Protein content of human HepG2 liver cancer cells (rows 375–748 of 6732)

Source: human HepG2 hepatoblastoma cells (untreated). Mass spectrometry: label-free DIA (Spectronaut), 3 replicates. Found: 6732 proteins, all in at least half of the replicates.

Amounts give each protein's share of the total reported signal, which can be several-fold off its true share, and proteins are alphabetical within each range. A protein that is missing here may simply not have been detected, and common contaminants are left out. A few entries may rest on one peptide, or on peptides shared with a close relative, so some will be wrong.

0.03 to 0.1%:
Gene	Protein
ACADM	Medium-chain specific acyl-CoA dehydrogenase, mitochondrial
ACAT2	Acetyl-CoA acetyltransferase, cytosolic
ACO2	Aconitate hydratase, mitochondrial
ACSF2	Medium-chain acyl-CoA ligase ACSF2, mitochondrial
ACSL3	Fatty acid CoA ligase Acsl3
AFTPH	Aftiphilin
AHCY	Adenosylhomocysteinase
AIFM1	Apoptosis-inducing factor 1, mitochondrial
AKR1A1	Aldo-keto reductase family 1 member A1
AKR1B10	Aldo-keto reductase family 1 member B10
AKR1C3	Aldo-keto reductase family 1 member C3
ANP32B	Acidic leucine-rich nuclear phosphoprotein 32 family member B
ANXA6	Annexin A6
APRT	Adenine phosphoribosyltransferase
ARCN1	Coatomer subunit delta
ARF4	ADP-ribosylation factor 4
ARHGDIA	Rho GDP-dissociation inhibitor 1
ATP1B3	Sodium/potassium-transporting ATPase subunit beta-3
CAPN6	Calpain-6
CAPZA1	F-actin-capping protein subunit alpha-1
CCAR2	Cell cycle and apoptosis regulator protein 2
CCT6A	T-complex protein 1 subunit zeta
CCT7	T-complex protein 1 subunit eta
CDC42	Cell division control protein 42 homolog
CEP63	Centrosomal protein of 63 kDa
CNP	2',3'-cyclic-nucleotide 3'-phosphodiesterase
CNPY2	Protein canopy homolog 2
COLGALT1	Procollagen galactosyltransferase 1
CPNE1	Copine-1
CPOX	Oxygen-dependent coproporphyrinogen-III oxidase, mitochondrial
CSE1L	Exportin-2
CTNNB1	Catenin beta-1
CTTN	Src substrate cortactin
CYC1	Cytochrome c1, heme protein, mitochondrial
CYCS	Cytochrome c
DDB1	DNA damage-binding protein 1
DDX1	ATP-dependent RNA helicase DDX1
DDX42	ATP-dependent RNA helicase DDX42
DDX5	Probable ATP-dependent RNA helicase DDX5
DES	Desmin
DHX15	ATP-dependent RNA helicase DHX15
DPYSL2	Dihydropyrimidinase-related protein 2
DSP	Desmoplakin
DYNLL1	Dynein light chain 1, cytoplasmic
ECI1	Enoyl-CoA delta isomerase 1, mitochondrial
ELAVL1	ELAV-like protein 1
EPB41L2	Band 4.1-like protein 2
EPRS1	Bifunctional glutamate/proline--tRNA ligase
ERLIN1	Erlin-1
FABP1	Fatty acid-binding protein, liver
FAM120A	Constitutive coactivator of PPAR-gamma-like protein 1
FARSA	Phenylalanine--tRNA ligase alpha subunit
FBXO2	F-box only protein 2
FEN1	Flap endonuclease 1
FLNA	Filamin-A
FLT1	Vascular endothelial growth factor receptor 1
FSCN1	Fascin
G6PD	Glucose-6-phosphate 1-dehydrogenase
GGH	Gamma-glutamyl hydrolase
GK	Glycerol kinase
GLG1	Golgi apparatus protein 1
GPC3	Glypican-3
H2AX/H2AC1	Histone H2AX
HLA-A	HLA class I histocompatibility antigen, A alpha chain
HMGB3	High mobility group protein B3
HNRNPA0	Heterogeneous nuclear ribonucleoprotein A0
HNRNPDL	Heterogeneous nuclear ribonucleoprotein D-like
HNRNPF	Heterogeneous nuclear ribonucleoprotein F
HNRNPL	Heterogeneous nuclear ribonucleoprotein L
HSD17B10	3-hydroxyacyl-CoA dehydrogenase type-2
IARS1	Isoleucine--tRNA ligase, cytoplasmic
IARS2	Isoleucine--tRNA ligase, mitochondrial
ITGB1	Integrin beta-1
KPNB1	Importin subunit beta-1
LAP3	Cytosol aminopeptidase
LGALS1	Galectin-1
LMNB2	Lamin-B2
MTTP	Microsomal triglyceride transfer protein large subunit
MTX2	Metaxin-2
MYH10	Myosin-10
NANS	N-acetylneuraminate-9-phosphate synthase
NASP	Nuclear autoantigenic sperm protein
NDRG1	Protein NDRG1
NDUFA9	NADH dehydrogenase [ubiquinone] 1 alpha subcomplex subunit 9, mitochondrial
NDUFB6	NADH dehydrogenase [ubiquinone] 1 beta subcomplex subunit 6
NHERF1	Na(+)/H(+) exchange regulatory cofactor NHE-RF1
NHP2	H/ACA ribonucleoprotein complex subunit 2
NOC2L	Nucleolar complex protein 2 homolog
NPM3	Nucleoplasmin-3
PA2G4	Proliferation-associated protein 2G4
PARK7	Parkinson disease protein 7
PC	Pyruvate carboxylase, mitochondrial
PCNA	Proliferating cell nuclear antigen
PDIA5	Protein disulfide-isomerase A5
PDLIM1	PDZ and LIM domain protein 1
PEG3	Paternally-expressed gene 3 protein
PGAM5	Serine/threonine-protein phosphatase PGAM5, mitochondrial
PGRMC1	Membrane-associated progesterone receptor component 1
PLOD1	Procollagen-lysine,2-oxoglutarate 5-dioxygenase 1
PLOD3	Multifunctional procollagen lysine hydroxylase and glycosyltransferase LH3
PSAP	Prosaposin
PSMA7	Proteasome subunit alpha type-7
PSMB1	Proteasome subunit beta type-1
PSMC2	26S proteasome regulatory subunit 7
PSMC3	26S proteasome regulatory subunit 6A
PSMC5	26S proteasome regulatory subunit 8
PSMD11	26S proteasome non-ATPase regulatory subunit 11
PSME2	Proteasome activator complex subunit 2
QARS1	Glutamine--tRNA ligase
RARS1	Arginine--tRNA ligase, cytoplasmic
RBBP4	Histone-binding protein RBBP4
RBM14	RNA-binding protein 14
RCC1	Regulator of chromosome condensation
RPL17	Large ribosomal subunit protein uL22
RPL21	Large ribosomal subunit protein eL21
RPL27	Large ribosomal subunit protein eL27
RPL31	Large ribosomal subunit protein eL31
RPL5	Large ribosomal subunit protein uL18
RPL7	Large ribosomal subunit protein uL30
RPS12	Small ribosomal subunit protein eS12
RPS16	Small ribosomal subunit protein uS9
RSL1D1	Ribosomal L1 domain-containing protein 1
RUVBL2	RuvB-like 2
SAFB2	Scaffold attachment factor B2
SEC23A	Protein transport protein Sec23A
SEC61G	Protein transport protein Sec61 subunit gamma
SELENOI	Ethanolaminephosphotransferase 1
SEPTIN9	Septin-9
SERPINH1	Serpin H1
SFXN1	Sideroflexin-1
SLC16A1	Monocarboxylate transporter 1
SLC25A12	Electrogenic aspartate/glutamate antiporter SLC25A12, mitochondrial
SLC25A13	Electrogenic aspartate/glutamate antiporter SLC25A13, mitochondrial
SLC25A3	Solute carrier family 25 member 3
SLC7A5	Large neutral amino acids transporter small subunit 1
SNRNP200	U5 small nuclear ribonucleoprotein 200 kDa helicase
SRP14	Signal recognition particle 14 kDa protein
SRSF11	Serine/arginine-rich splicing factor 11
SSR3	Translocon-associated protein subunit gamma
STAU1	Double-stranded RNA-binding protein Staufen homolog 1
SUCLG1	Succinate--CoA ligase [ADP/GDP-forming] subunit alpha, mitochondrial
SULT2A1	Sulfotransferase 2A1
SUPT16H	FACT complex subunit SPT16
SYNCRIP	Heterogeneous nuclear ribonucleoprotein Q
TARDBP	TAR DNA-binding protein 43
TFPI	Tissue factor pathway inhibitor
TFRC	Transferrin receptor protein 1
THRAP3	Thyroid hormone receptor-associated protein 3
TM9SF4	Transmembrane 9 superfamily member 4
TMED10	Transmembrane emp24 domain-containing protein 10
TMED5	Transmembrane emp24 domain-containing protein 5
TMEM258	Dolichyl-diphosphooligosaccharide--protein glycosyltransferase subunit TMEM258
TOMM40	Mitochondrial import receptor subunit TOM40 homolog
TOP1	DNA topoisomerase 1
TPGS1	Tubulin polyglutamylase complex subunit 1
TPR	Nucleoprotein TPR
TXN	Thioredoxin
UBA1	Ubiquitin-like modifier-activating enzyme 1
VARS1	Valine--tRNA ligase
VAT1	Synaptic vesicle membrane protein VAT-1 homolog
VPS13C	Intermembrane lipid transfer protein VPS13C
WDR1	WD repeat-containing protein 1
WDR77	Methylosome protein WDR77

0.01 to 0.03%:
Symbol	Protein name
AARS1	Alanine--tRNA ligase, cytoplasmic
ABCD3	ATP-binding cassette sub-family D member 3
ACADS	Short-chain specific acyl-CoA dehydrogenase, mitochondrial
ACLY	ATP-citrate synthase
ACOT7	Cytosolic acyl coenzyme A thioester hydrolase
ACP1	Low molecular weight phosphotyrosine protein phosphatase
ACSL5	Long-chain-fatty-acid--CoA ligase 5
ADRM1	Proteasomal ubiquitin receptor ADRM1
AGAP1	Arf-GAP with GTPase, ANK repeat and PH domain-containing protein 1
AHNAK	Neuroblast differentiation-associated protein AHNAK
AK2	Adenylate kinase 2, mitochondrial
ALDH2	Aldehyde dehydrogenase, mitochondrial
ALDH6A1	Methylmalonate-semialdehyde/malonate-semialdehyde dehydrogenase [acylating], mitochondrial
ALYREF	THO complex subunit 4
ANP32E	Acidic leucine-rich nuclear phosphoprotein 32 family member E
ANPEP	Aminopeptidase N
AP2B1	AP-2 complex subunit beta
ATAD3A	ATPase family AAA domain-containing protein 3A
ATP5F1D	ATP synthase F(1) complex subunit delta, mitochondrial
ATP5ME	ATP synthase F(0) complex subunit e, mitochondrial
C3	Complement C3
CAPZA2	F-actin-capping protein subunit alpha-2
CAPZB	F-actin-capping protein subunit beta
CARM1	Histone-arginine methyltransferase CARM1
CAT	Catalase
CCAR1	Cell division cycle and apoptosis regulator protein 1
CHD2	Chromodomain-helicase-DNA-binding protein 2
CMTR1	Cap-specific mRNA (nucleoside-2'-O-)-methyltransferase 1
COPB1	Coatomer subunit beta
COPB2	Coatomer subunit beta'
CPVL	Probable serine carboxypeptidase CPVL
CSNK2B	Casein kinase II subunit beta
CXADR	Coxsackievirus and adenovirus receptor
DDX46	Probable ATP-dependent RNA helicase DDX46
DECR1	2,4-dienoyl-CoA reductase [(3E)-enoyl-CoA-producing], mitochondrial
DERL1	Derlin-1
DHCR7	7-dehydrocholesterol reductase
DKC1	H/ACA ribonucleoprotein complex subunit DKC1
DLAT	Dihydrolipoyllysine-residue acetyltransferase component of pyruvate dehydrogenase complex, mitochondrial
DNAH10	Dynein axonemal heavy chain 10
DNAJA2	DnaJ homolog subfamily A member 2
DNAJA3	DnaJ homolog subfamily A member 3, mitochondrial
DNAJB11	DnaJ homolog subfamily B member 11
DSG2	Desmoglein-2
DYNLL2	Dynein light chain 2, cytoplasmic
EBNA1BP2	Probable rRNA-processing protein EBP2
ECHDC3	Enoyl-CoA hydratase domain-containing protein 3, mitochondrial
ECI2	Enoyl-CoA delta isomerase 2
EEF1E1	Eukaryotic translation elongation factor 1 epsilon-1
EFTUD2	116 kDa U5 small nuclear ribonucleoprotein component
EIF2S2	Eukaryotic translation initiation factor 2 subunit 2
EIF2S3	Eukaryotic translation initiation factor 2 subunit 3
EIF3A	Eukaryotic translation initiation factor 3 subunit A
EIF3C	Eukaryotic translation initiation factor 3 subunit C
EML1	Echinoderm microtubule-associated protein-like 1
EPHX1	Epoxide hydrolase 1
ESD	S-formylglutathione hydrolase
ESYT1	Extended synaptotagmin-1
FH	Fumarate hydratase, mitochondrial
FLNC	Filamin-C
FN1	Fibronectin
FSIP2	Fibrous sheath-interacting protein 2
FSTL1	Follistatin-related protein 1
FTH1	Ferritin heavy chain
FUBP1	Far upstream element-binding protein 1
GAA	Lysosomal alpha-glucosidase
GARS1	Glycine--tRNA ligase
GFPT1	Glutamine--fructose-6-phosphate aminotransferase [isomerizing] 1
GGT1	Glutathione hydrolase 1 proenzyme
GLB1	Beta-galactosidase
GLRX3	Glutaredoxin-3
GLRX5	Glutaredoxin-related protein 5, mitochondrial
GLS	Glutaminase kidney isoform, mitochondrial
GMDS	GDP-mannose 4,6 dehydratase
GMPS	GMP synthase [glutamine-hydrolyzing]
GNL3	Guanine nucleotide-binding protein-like 3
GSPT2	Eukaryotic peptide chain release factor GTP-binding subunit ERF3B
H1-5	Histone H1.5
H3-3A	Histone H3.3
HACD3	Very-long-chain (3R)-3-hydroxyacyl-CoA dehydratase 3
HADH	Hydroxyacyl-coenzyme A dehydrogenase, mitochondrial
HDGF	Hepatoma-derived growth factor
HIVEP3	Transcription factor HIVEP3
HK2	Hexokinase-2
HNRNPH3	Heterogeneous nuclear ribonucleoprotein H3
HSD17B12	Very-long-chain 3-oxoacyl-CoA reductase
HSPA4	Heat shock 70 kDa protein 4
IER3IP1	Immediate early response 3-interacting protein 1
IGF2BP2	Insulin-like growth factor 2 mRNA-binding protein 2
IPO4	Importin-4
IVD	Isovaleryl-CoA dehydrogenase, mitochondrial
LAMP2	Lysosome-associated membrane glycoprotein 2
LDHB	L-lactate dehydrogenase B chain
LGALS3BP	Galectin-3-binding protein
MACROH2A1	Core histone macro-H2A.1
MAL2	Protein MAL2
MAN1A1	Mannosyl-oligosaccharide 1,2-alpha-mannosidase IA
MAP4	Microtubule-associated protein 4
MARS1	Methionine--tRNA ligase, cytoplasmic
MCM3	DNA replication licensing factor MCM3
MPDU1	Mannose-P-dolichol utilization defect 1 protein
MPP1	55 kDa erythrocyte membrane protein
MRPL45	Large ribosomal subunit protein mL45
MT-ATP6	ATP synthase F(0) complex subunit a
MT-ATP8	ATP synthase F(0) complex subunit 8
MTHFD1	C-1-tetrahydrofolate synthase, cytoplasmic
MTHFD2	Bifunctional methylenetetrahydrofolate dehydrogenase/cyclohydrolase, mitochondrial
MYDGF	Myeloid-derived growth factor
MYH9	Myosin-9
NAP1L4	Nucleosome assembly protein 1-like 4
NARS1	Asparagine--tRNA ligase, cytoplasmic
NDUFA13	NADH dehydrogenase [ubiquinone] 1 alpha subcomplex subunit 13
NDUFAB1	Acyl carrier protein, mitochondrial
NDUFS1	NADH-ubiquinone oxidoreductase 75 kDa subunit, mitochondrial
NDUFS2	NADH dehydrogenase [ubiquinone] iron-sulfur protein 2, mitochondrial
NDUFS8	NADH dehydrogenase [ubiquinone] iron-sulfur protein 8, mitochondrial
NDUFV1	NADH dehydrogenase [ubiquinone] flavoprotein 1, mitochondrial
NME1	Nucleoside diphosphate kinase A
NPEPPS	Puromycin-sensitive aminopeptidase
NRAS	GTPase NRas
NUDC	Nuclear migration protein nudC
NUP210	Nuclear pore membrane glycoprotein 210
P4HA2	Prolyl 4-hydroxylase subunit alpha-2
PABPC4	Polyadenylate-binding protein 4
PARP1	Poly [ADP-ribose] polymerase 1
PARP14	Protein mono-ADP-ribosyltransferase PARP14
PCBP3	Poly(rC)-binding protein 3
PCCA	Propionyl-CoA carboxylase alpha chain, mitochondrial
PDXDC1	Pyridoxal-dependent decarboxylase domain-containing protein 1
PECR	Peroxisomal trans-2-enoyl-CoA reductase
PIGU	GPI-anchor transamidase component PIGU
PLCH1	1-phosphatidylinositol 4,5-bisphosphate phosphodiesterase eta-1
PLIN3	Perilipin-3
PMPCB	Mitochondrial-processing peptidase subunit beta
PON2	Serum paraoxonase/arylesterase 2
POTEJ	POTE ankyrin domain family member J
PPP1CC	Serine/threonine-protein phosphatase PP1-gamma catalytic subunit
PRPF6	Pre-mRNA-processing factor 6
PRPF8	Pre-mRNA-processing-splicing factor 8
PSMA3	Proteasome subunit alpha type-3
PSMA6	Proteasome subunit alpha type-6
PSMC4	26S proteasome regulatory subunit 6B
PSMD3	26S proteasome non-ATPase regulatory subunit 3
PTBP2	Polypyrimidine tract-binding protein 2
RAB11A	Ras-related protein Rab-11A
RAB2A	Ras-related protein Rab-2A
RBM15	RNA-binding protein 15
RBM39	RNA-binding protein 39
RBM8A	RNA-binding protein 8A
RCC2	Protein RCC2
RNASET2	Ribonuclease T2
RPL10A	Large ribosomal subunit protein uL1
RPL15	Large ribosomal subunit protein eL15
RPL18	Large ribosomal subunit protein eL18
RPL18A	Large ribosomal subunit protein eL20
RPL26	Large ribosomal subunit protein uL24
RPL28	Large ribosomal subunit protein eL28
RPS11	Small ribosomal subunit protein uS17
RPS15	Small ribosomal subunit protein uS19
RPS20	Small ribosomal subunit protein uS10
RPS27L	Ribosomal protein eS27-like
RRP12	RRP12-like protein
RTCB	RNA-splicing ligase RtcB homolog
RTN4	Reticulon-4
SAR1A	Small COPII coat GTPase SAR1A
SARNP	SAP domain-containing ribonucleoprotein
SDHB	Succinate dehydrogenase [ubiquinone] iron-sulfur subunit, mitochondrial
SEC13	Protein SEC13 homolog
SEC31A	Protein transport protein Sec31A
SERPINE1	Plasminogen activator inhibitor 1
SLC1A5	Neutral amino acid transporter B(0)
SLC25A10	Mitochondrial dicarboxylate carrier
SLC25A4	ADP/ATP translocase 1
SLC38A2	Sodium-coupled neutral amino acid symporter 2
SNRNP70	U1 small nuclear ribonucleoprotein 70 kDa
SNRPA	U1 small nuclear ribonucleoprotein A
SNRPD1	Small nuclear ribonucleoprotein Sm D1
SNTB1	Beta-1-syntrophin
SRSF7	Serine/arginine-rich splicing factor 7
SRSF8	Serine/arginine-rich splicing factor 8
STOM	Stomatin
SUCLA2	Succinate--CoA ligase [ADP-forming] subunit beta, mitochondrial
SUCLG2	Succinate--CoA ligase [GDP-forming] subunit beta, mitochondrial
SULT1A1	Sulfotransferase 1A1
SYNE1	Nesprin-1
SYPL1	Synaptophysin-like protein 1
SYT1	Synaptotagmin-1
TAF2	Transcription initiation factor TFIID subunit 2
TALDO1	Transaldolase
TASOR	Protein TASOR
TCOF1	Treacle protein
TKFC	Triokinase/FMN cyclase
TMPO	Lamina-associated polypeptide 2, isoform alpha
TMT1A	Thiol S-methyltransferase TMT1A
TMX1	Thioredoxin-related transmembrane protein 1
TOMM70	Mitochondrial import receptor subunit TOM70
TOP2A	DNA topoisomerase 2-alpha
TPD52L2	Tumor protein D54
TPP1	Tripeptidyl-peptidase 1
TSFM	Elongation factor Ts, mitochondrial
TSN	Translin
TST	Thiosulfate sulfurtransferase
UBE2N	Ubiquitin-conjugating enzyme E2 N
UGGT1	UDP-glucose:glycoprotein glucosyltransferase 1
UQCRFS1	Cytochrome b-c1 complex subunit Rieske, mitochondrial
USO1	General vesicular transport factor p115
VKORC1	Vitamin K epoxide reductase complex subunit 1
VPS13D	Intermembrane lipid transfer protein VPS13D
YBX3	Y-box-binding protein 3
YWHAG	14-3-3 protein gamma
YWHAQ	14-3-3 protein theta